Macaca mulatta Collagen type VIII alpha 1 chain (COL8A1) [F7H1M7]

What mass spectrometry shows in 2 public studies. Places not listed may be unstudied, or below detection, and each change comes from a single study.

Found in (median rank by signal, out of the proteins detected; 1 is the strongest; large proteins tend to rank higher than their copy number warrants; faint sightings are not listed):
femoral artery; no. 970 of 3500 (1 study)
femoral vein; no. 1200 of 3300 (1 study)
skin of back; no. 2700 of 5300 (1 study)
lung; no. 2900 of 6200 (1 study)
aortic arch; no. 3000 of 4800 (1 study)
fallopian tube; no. 3700 of 6400 (1 study)
thyroid gland; no. 3400 of 5000 (1 study)

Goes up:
albumin-depleted amniotic fluid from pregnant rhesus macaques; gestation day 110 vs day 85: 3.3× (n=7)
albumin-depleted amniotic fluid from pregnant rhesus macaques; gestation day 135 vs day 85: 3.8× (n=7)
aortic arch of female rhesus macaques; elderly (23-27 years) vs juvenile (3 years): 60× (n=4)
aortic arch of female rhesus macaques; elderly (23-27 years) vs young adult (7-8 years): 19× (n=4)
carotid artery of female rhesus macaques; elderly (23-27 years) vs juvenile (3 years): 9.8× (n=4)
lung of female rhesus macaques; elderly (23-27 years) vs juvenile (3 years): 4.6× (n=4)
lung of female rhesus macaques; elderly (23-27 years) vs young adult (7-8 years): 2.9× (n=4)